Dmel\CG17493 – Uncharacterized protein, isoform B in Drosophila melanogaster

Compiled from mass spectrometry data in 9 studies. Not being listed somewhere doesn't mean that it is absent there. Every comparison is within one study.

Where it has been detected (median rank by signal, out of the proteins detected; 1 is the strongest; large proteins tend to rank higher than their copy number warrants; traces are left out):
embryo — #920 of 1600 (1 study)
head — #1900 of 5300 (3 studies, 1500 to 3000)
larva — #3100 of 5100 (2 studies, 3000 to 3100)
prepupa — #4000 of 6900 (1 study)

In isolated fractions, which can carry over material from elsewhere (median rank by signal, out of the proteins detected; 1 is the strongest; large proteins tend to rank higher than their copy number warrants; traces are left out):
L2-4 cells, soluble nuclear extract — #920 of 3800 (1 study)

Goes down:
P. entomophila infection (6 h) vs uninfected — dissected guts of adult male Drosophila melanogaster — quantified only in male uninfected (n=5)
P. entomophila infection (16 h) vs uninfected — dissected guts of adult male Drosophila melanogaster — quantified only in male uninfected (n=5)
P. entomophila infection (16 h) vs uninfected — dissected guts of adult female Drosophila melanogaster — quantified only in female uninfected (n=5)

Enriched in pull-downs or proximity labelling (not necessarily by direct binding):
H2A.Z-FlagHA pull-down vs control pull-down — anti-FLAG pull-downs from Drosophila melanogaster ovaries — quantified only in H2A.Z bait (n=3)